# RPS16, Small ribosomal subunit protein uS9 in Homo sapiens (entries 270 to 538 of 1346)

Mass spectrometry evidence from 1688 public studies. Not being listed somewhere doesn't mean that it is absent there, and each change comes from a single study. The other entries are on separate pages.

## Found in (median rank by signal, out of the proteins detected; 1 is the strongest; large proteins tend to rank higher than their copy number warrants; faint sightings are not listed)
- U251 cells [#230 of 5400 (3 studies, 76 to 460)]
- BT-474 cells [#240 of 5800 (4 studies, 80 to 440)]
- CuFi-5 cells [#190 of 3700 (1 study)]
- N/TERT-1 keratinocytes [#260 of 6900 (1 study)]
- umbilical vein endothelial cells [#200 of 4100 (6 studies, 42 to 410)]
- mature scar [#120 of 1400 (1 study)]
- H9 embryonic stem cells [#220 of 4600 (1 study)]
- NCI-H1650 cells [#190 of 3300 (1 study)]
- hCMEC/D3 cells [#240 of 5500 (2 studies, 87 to 390)]
- thyroid gland [#200 of 4000 (3 studies, 150 to 410)]
- SK-MEL-239 cells [#220 of 4700 (1 study)]
- iPSC-derived astrocytes (Homo sapiens with JC polyomavirus) [#280 of 7600 (1 study)]
- RMG-1 cells [#160 of 2500 (1 study)]
- Ewing sarcoma xenograft tumors (Homo sapiens with Mus musculus) [#240 of 5600 (1 study)]
- colon organoids [#190 of 3300 (3 studies, 190 to 600)]
- AML blasts [#250 of 5800 (2 studies, 75 to 420)]
- SQ20B cells [#190 of 3200 (1 study)]
- pancreatic tumor epithelium [#180 of 3200 (1 study)]
- naive T cells [#240 of 5400 (1 study)]
- patient-derived tumoroids [#270 of 6600 (1 study)]
- OKF6/TERT1 cells [#210 of 4100 (1 study)]
- jejunal enteroids [#270 of 6700 (1 study)]
- OMM2.3 cells [#190 of 3300 (1 study)]
- LUHMES cells [#230 of 4700 (2 studies, 42 to 420)]
- intestine [#170 of 2600 (1 study)]
- IMR-32 cells [#190 of 3200 (1 study)]
- NCI-H1975 cells [#250 of 5500 (2 studies, 180 to 320)]
- gingival epithelial cells [#120 of 1100 (1 study)]
- ovarian carcinoma [#230 of 4400 (1 study)]
- breast lobules [#100 of 900 (1 study)]
- GSC456 glioblastoma stem cells [#290 of 7000 (1 study)]
- T2 cells [#240 of 4700 (1 study)]
- MKN cells [#160 of 2200 (1 study)]
- kidney organoids [#220 of 3800 (2 studies, 150 to 280)]
- breast cell lines [#170 of 2300 (1 study)]
- 3D bone model [#200 of 3300 (1 study)]
- duodenum [#130 of 1300 (2 studies, 100 to 150)]
- HaCaT cells (Homo sapiens with Human alphaherpesvirus 1) [#270 of 5800 (1 study)]
- dermal lymphatic endothelial cells [#240 of 4600 (1 study)]
- pericytes [#280 of 6500 (1 study)]
- HL-60 cells [#240 of 4600 (6 studies, 95 to 1200)]
- SK-BR-3 cells [#260 of 5600 (3 studies, 210 to 430)]
- bone marrow mesenchymal stromal cells [#250 of 4800 (2 studies, 120 to 370)]
- HEL cells [#260 of 5500 (1 study)]
- SKM-1 cells [#280 of 6000 (1 study)]
- SIG-M5 cells [#280 of 5800 (1 study)]
- CCRF-CEM cells [#220 of 3600 (1 study)]
- SK-OV-3 cells [#210 of 3400 (6 studies, 89 to 1100)]
- monocytes (Homo sapiens with Zika virus) [#200 of 2800 (1 study)]
- bone marrow reticulocytes [#150 of 1700 (1 study)]
- P12-ICHIKAWA cells [#210 of 3300 (1 study)]
- A549-ACE2 cells [#280 of 5700 (3 studies, 240 to 380)]
- Caco-2 cells [#250 of 4500 (7 studies, 110 to 590)]
- fibroblasts (Homo sapiens with human cytomegalovirus) [#300 of 6600 (1 study)]
- cardiac organoids [#270 of 5200 (2 studies, 120 to 420)]
- PL45 cells [#190 of 2500 (1 study)]
- HFFF-TERT fibroblasts (Homo sapiens with Vaccinia virus) [#310 of 6900 (2 studies, 190 to 430)]
- dorsal subventricular zone [#100 of 770 (1 study)]
- Huh1 cells [#290 of 5900 (2 studies, 97 to 480)]
- 1BR3-hTERT cells [#320 of 7400 (1 study)]
- HCT116 cells [#270 of 5100 (34 studies, middle half 170 to 340)]
- lung alveoli [#160 of 1700 (1 study)]
- breast tumor [#220 of 3200 (9 studies, middle half 190 to 340)]
- cytotrophoblast progenitor cells [#200 of 2900 (1 study)]
- RH36 cells [#250 of 4300 (1 study)]
- PC-3 cells [#290 of 5800 (10 studies, middle half 170 to 670)]
- endothelial colony forming cells [#350 of 8300 (1 study)]
- HSMM-C3 cells [#240 of 4100 (1 study)]
- kidney tubules [#270 of 5000 (1 study)]
- HFFF-TERT fibroblasts [#320 of 6900 (2 studies, 200 to 440)]
- maternal-fetal contact region [#130 of 1200 (1 study)]
- H226 cells [#220 of 3100 (1 study)]
- U-937 cells [#270 of 4900 (7 studies, 180 to 520)]
- iPSC-derived microglia [#270 of 4800 (4 studies, 180 to 530)]
- osteoblasts [#330 of 7100 (1 study)]
- U2OS cells [#270 of 4800 (20 studies, middle half 200 to 510)]
- H460 cells [#270 of 4800 (2 studies, 150 to 390)]
- DKFZ-BT40 cells [#300 of 5600 (1 study)]
- nasal epithelium ALI culture [#260 of 4300 (1 study)]
- gastric tumor tissue [#150 of 1500 (1 study)]
- HEL92.1.7 cells [#300 of 5800 (1 study)]
- HepAD38 cells [#260 of 4400 (1 study)]
- low-density neutrophils [#230 of 3200 (1 study)]
- KGN cells [#260 of 4100 (3 studies, 240 to 280)]
- NLF cells [#240 of 3600 (1 study)]
- HFE145 cells [#200 of 2400 (1 study)]
- PEER cells [#230 of 3400 (1 study)]
- lateral ganglionic eminence [#110 of 770 (1 study)]
- nasal epithelium ALI culture (Homo sapiens with Severe acute respiratory syndrome coronavirus 2) [#260 of 4300 (1 study)]
- A673 cells [#310 of 5900 (2 studies, 300 to 320)]
- KM12L4a cells [#300 of 5600 (1 study)]
- differentiated neurons [#230 of 3200 (1 study)]
- MDA-MB-231 cells [#260 of 4100 (40 studies, middle half 180 to 400)]
- enteroids [#330 of 6300 (1 study)]
- striatum [#120 of 840 (1 study)]
- liver microtissues [#150 of 1300 (1 study)]
- valve interstitial cells [#360 of 7600 (1 study)]
- transplanted colon organoids [#280 of 4700 (1 study)]
- embryo [#140 of 1200 (1 study)]
- T cells [#250 of 3700 (7 studies, 80 to 330)]
- SW48 cells [#240 of 3400 (1 study)]
- thoracic aorta [#340 of 6800 (1 study)]
- pelvis bone marrow [#310 of 5500 (1 study)]
- LGG275 astrocytoma cells [#300 of 5300 (1 study)]
- esophageal epithelium [#210 of 2500 (1 study)]
- SNU-387 cells [#330 of 6300 (2 studies, 110 to 560)]
- OE33 cells [#280 of 4600 (2 studies, 170 to 400)]
- honeycomb cyst airway [#250 of 3500 (1 study)]
- iPSC-derived neural stem cells [#160 of 1500 (1 study)]
- HPDE cells [#210 of 2500 (1 study)]
- trophectoderm stem cells [#230 of 3000 (1 study)]
- ME-1 cells [#320 of 5800 (1 study)]
- SK-N-SH cells (Homo sapiens with Japanese encephalitis virus) [#240 of 3200 (1 study)]
- ReN-derived astrocytes [#200 of 2300 (1 study)]
- MM6 cells [#330 of 5900 (1 study)]
- C1R cells [#200 of 2200 (1 study)]
- NBL-S cells [#260 of 3900 (1 study)]
- Caco-2 cells (Homo sapiens with Severe acute respiratory syndrome coronavirus 2) [#300 of 5100 (4 studies, 140 to 700)]
- spleen [#240 of 3200 (1 study)]
- ACH-3P cells [#220 of 2600 (1 study)]
- Ewing sarcoma cells [#360 of 7300 (1 study)]
- Huh7 cells (Homo sapiens with MERS coronavirus) [#350 of 6900 (1 study)]
- triple-negative breast cancer cells [#200 of 2300 (1 study)]
- EOL-1 cells [#330 of 5900 (1 study)]
- RPE1 cells [#230 of 3000 (6 studies, 60 to 300)]
- UT-7 cells [#330 of 5900 (1 study)]
- foreskin fibroblasts [#240 of 3000 (3 studies, 220 to 590)]
- bone marrow leukemic blasts [#200 of 2200 (1 study)]
- HPAF-II cells [#270 of 3800 (2 studies, 210 to 320)]
- bone marrow [#270 of 3800 (2 studies, 110 to 420)]
- CD8+ CAR-T cells [#350 of 6400 (1 study)]
- SeAx cells [#260 of 3500 (1 study)]
- A431/CCKBR cells [#260 of 3500 (1 study)]
- MKN45 cells [#220 of 2400 (1 study)]
- HSB-2 cells [#250 of 3300 (1 study)]
- mesenchymal stem cells [#300 of 4800 (4 studies, 58 to 580)]
- 22Rv1 cells [#310 of 5100 (9 studies, middle half 130 to 330)]
- NCI-H838 cells [#250 of 3100 (1 study)]
- cerebellar white matter [#130 of 890 (1 study)]
- iPSC-derived macrophages [#300 of 4500 (4 studies, 130 to 410)]
- A549-ACE2 cells (Homo sapiens with Severe acute respiratory syndrome coronavirus 2) [#330 of 5700 (3 studies, 250 to 420)]
- SK-N-SH cells (Homo sapiens with West Nile virus) [#250 of 3200 (1 study)]
- RKO cells [#320 of 5200 (9 studies, middle half 170 to 360)]
- MDA-MB-468 cells [#340 of 5600 (5 studies, 220 to 390)]
- KG-1 cells [#350 of 6000 (1 study)]
- SUP-T1 cells [#230 of 2700 (2 studies, 220 to 240)]
- ACHN cells [#260 of 3400 (1 study)]
- colorectal cancer organoids [#310 of 4600 (4 studies, 47 to 400)]
- HFFF2 cells [#370 of 6700 (1 study)]
- myotubes [#230 of 2500 (3 studies, 92 to 300)]
- patient-derived glioblastoma cells [#290 of 4100 (1 study)]
- hTERT-BJ-5ta fibroblasts [#220 of 2300 (1 study)]
- A549 cells (Homo sapiens with Simian adenovirus Y25 with Severe acute respiratory syndrome coronavirus 2) [#360 of 6400 (1 study)]
- bronchial epithelial cells [#280 of 3700 (3 studies, 200 to 460)]
- colon [#240 of 2700 (11 studies, middle half 210 to 310)]
- endometrial stromal cells [#160 of 1300 (1 study)]
- HFE cells [#190 of 1700 (1 study)]
- C-28/I2 cells [#280 of 3800 (1 study)]
- LNCaP cells [#320 of 5000 (8 studies, middle half 89 to 480)]
- SNU-C5 cells (Homo sapiens with Escherichia coli) [#440 of 9100 (1 study)]
- coronary artery endothelial cells [#290 of 3900 (4 studies, 96 to 1100)]
- neuroblastoma cells [#180 of 1600 (3 studies, 170 to 330)]
- NUGC cells [#220 of 2200 (1 study)]
- placenta barrier model [#390 of 7000 (1 study)]
- cerebellar cortex [#130 of 790 (1 study)]
- HaCaT cells [#220 of 2300 (10 studies, middle half 130 to 270)]
- prostate cancer cells [#310 of 4500 (4 studies, 26 to 650)]
- myoblasts (Homo sapiens with Zika virus) [#270 of 3300 (1 study)]
- SK-N-SH cells [#270 of 3300 (1 study)]
- myoblasts [#240 of 2700 (2 studies)]
- vertebra [#360 of 5700 (1 study)]
- A1847 cells [#310 of 4400 (1 study)]
- peripheral blood leukemia cells [#360 of 5600 (3 studies, 310 to 420)]
- A549 cells (Homo sapiens with Human adenovirus C serotype 5) [#360 of 5600 (1 study)]
- keratinocytes [#300 of 4100 (6 studies, 130 to 720)]
- kidney tubular epithelial cells [#460 of 9200 (1 study)]
- Mono-Mac-6 cells [#370 of 6000 (1 study)]
- RS4;11 cells [#370 of 5800 (1 study)]
- cholangiocytes [#420 of 7500 (1 study)]
- skin fibroblasts [#300 of 3800 (9 studies, middle half 130 to 330)]
- activated CD4+ T cells [#280 of 3400 (1 study)]
- head and neck squamous cell carcinoma tumor [#460 of 9200 (1 study)]
- SET-2 cells [#380 of 5900 (1 study)]
- ML-2 cells [#370 of 5800 (1 study)]
- THP-1 cells (Homo sapiens with Mycobacterium marinum) [#270 of 3100 (1 study)]
- PEO1 cells [#390 of 6300 (1 study)]
- RPTEC/TERT1 cells [#280 of 3300 (2 studies, 250 to 320)]
- PLB-985 cells [#380 of 5900 (1 study)]
- spinal cord [#140 of 820 (1 study)]
- D283 Med cells [#490 of 9600 (1 study)]
- C-33 A cells [#180 of 1400 (1 study)]
- astrocytes (Homo sapiens with Severe acute respiratory syndrome coronavirus 2) [#380 of 5600 (1 study)]
- Huh7 cells (Homo sapiens with Severe acute respiratory syndrome coronavirus 2) [#390 of 5900 (2 studies, 100 to 680)]
- ECRF24 cells [#290 of 3300 (1 study)]
- peripheral blood AML blasts [#380 of 5500 (1 study)]
- iPSC-derived skeletal muscle cells [#170 of 1200 (1 study)]
- endometrium [#320 of 4000 (1 study)]
- amnion [#240 of 2100 (1 study)]
- olfactory mucosa [#300 of 3300 (1 study)]
- SNU-C5 cells [#460 of 8000 (1 study)]
- RERF-LC-KJ cells [#290 of 3300 (1 study)]
- lung tumor [#350 of 4700 (5 studies, 160 to 1700)]
- Capan-2 cells [#250 of 2400 (3 studies, 230 to 470)]
- WM989-A6-G3 cells [#87 of 280 (1 study)]
- astrocytes (Homo sapiens with Human immunodeficiency virus 1 with Severe acute respiratory syndrome coronavirus 2) [#380 of 5600 (1 study)]
- OCI-AML5 cells [#400 of 5900 (1 study)]
- vertebra bone marrow [#380 of 5400 (1 study)]
- UMRC-2 cells [#250 of 2400 (1 study)]
- AML cells [#400 of 5800 (4 studies, 86 to 1500)]
- PL-21 cells [#390 of 5700 (1 study)]
- lentoid bodies [#480 of 8700 (1 study)]
- BT-20 cells [#400 of 6000 (2 studies, 88 to 720)]
- CD34+ bone marrow cells [#330 of 4100 (1 study)]
- bronchial epithelial cells (Homo sapiens with Severe acute respiratory syndrome-related coronavirus) [#380 of 5400 (1 study)]
- DKFZ-BT66 cells [#400 of 5700 (1 study)]
- SNU-423 cells [#430 of 6600 (1 study)]
- LS1034 cells [#470 of 7900 (1 study)]
- KG-1a cells [#410 of 6000 (1 study)]
- anus [#270 of 2600 (1 study)]
- BPH1 cells [#210 of 1600 (1 study)]
- iPSC-derived myoblasts [#400 of 5700 (1 study)]
- HPB-ALL cells [#300 of 3200 (1 study)]
- podocytes [#270 of 2700 (2 studies, 240 to 300)]
- blastocyst [#400 of 5800 (1 study)]
- colorectal tumor [#340 of 4000 (5 studies, 100 to 1200)]
- dental pulp stem cells [#350 of 4400 (1 study)]
- fibroblastic foci [#240 of 2000 (2 studies, 140 to 340)]
- intracellular in epithelial cells (Pseudomonas aeruginosa with Homo sapiens) [#350 of 4200 (1 study)]
- WaGa cells (Homo sapiens with Merkel cell polyomavirus) [#340 of 4200 (1 study)]
- soleus muscle [#320 of 3600 (1 study)]
- pheochromocytoma cells [#320 of 3600 (1 study)]
- Huh-7 Lunet cells [#280 of 2700 (1 study)]
- peripheral blood leukocytes [#340 of 4100 (1 study)]
- lung [#340 of 4000 (8 studies, middle half 260 to 490)]
- gastric tumor stroma [#210 of 1500 (1 study)]
- adrenal gland [#440 of 6300 (3 studies, 92 to 750)]
- H1688 cells [#260 of 2200 (1 study)]
- Hs 766T cells [#270 of 2400 (2 studies, 220 to 320)]
- retina [#350 of 4100 (2 studies, 340 to 370)]
- OMM2.5 cells [#320 of 3400 (1 study)]
- ARPE-19 cells [#450 of 6600 (2 studies, 85 to 820)]
- primary hepatocytes [#390 of 4900 (3 studies, 250 to 440)]
- Kasumi-1 cells [#370 of 4500 (3 studies, 130 to 430)]
- subplate [#160 of 830 (1 study)]
- H292 cells [#230 of 1700 (1 study)]
- HEK293T cells (Homo sapiens with Human immunodeficiency virus 2) [#160 of 820 (1 study)]
- T24 cells [#370 of 4400 (4 studies, 87 to 930)]
- glioblastoma tumor [#310 of 3100 (1 study)]
- HK-2 cells [#380 of 4600 (2 studies, 230 to 530)]
- iPSC-derived neural stem cells (Homo sapiens with Zika virus) [#220 of 1500 (1 study)]
- bone marrow stromal cells [#300 of 2800 (2 studies, 180 to 420)]
- skull [#370 of 4200 (2 studies, 270 to 460)]
- Purkinje cells [#330 of 3400 (1 study)]
- cortical neurons [#270 of 2200 (1 study)]
- C3A cells [#340 of 3400 (1 study)]
- SUIT-2 cells [#280 of 2300 (2 studies, 260 to 290)]
- pancreatic neuroendocrine neoplasm [#480 of 7000 (1 study)]
- MRC-5 cells (Homo sapiens with Simian adenovirus Y25 with Severe acute respiratory syndrome coronavirus 2) [#450 of 5900 (1 study)]
- liver spheroids [#360 of 3700 (2 studies, 240 to 470)]
- iPSC-derived cardioids [#400 of 4600 (1 study)]
- cerebral organoids [#430 of 5400 (9 studies, middle half 220 to 490)]
- regulatory T cells [#330 of 3100 (1 study)]
- cancer-associated fibroblasts [#480 of 6700 (2 studies, 62 to 910)]
- WPMY-1 cells [#330 of 3100 (1 study)]
- exocrine pancreas [#450 of 5800 (2 studies, 120 to 780)]
- WI-38 cells [#300 of 2500 (1 study)]
- pelvis [#440 of 5400 (1 study)]
- MKL-1 cells (Homo sapiens with Merkel cell polyomavirus) [#370 of 3900 (1 study)]
- tumor-associated macrophages [#410 of 4700 (2 studies, 290 to 520)]